# PADG_04709 – Isocitrate lyase, Paracoccidioides brasiliensis [C1GCI7]

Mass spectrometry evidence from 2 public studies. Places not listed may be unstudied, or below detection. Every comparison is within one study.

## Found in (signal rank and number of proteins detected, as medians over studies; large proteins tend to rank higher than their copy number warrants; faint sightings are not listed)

* cultured cells | #250 of 1800 (1 study)
* yeast cells | #230 of 1200 (1 study)

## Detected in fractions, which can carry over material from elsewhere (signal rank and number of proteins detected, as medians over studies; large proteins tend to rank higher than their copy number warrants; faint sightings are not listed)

* cultured cells, extracellular vesicles | #120 of 660 (1 study)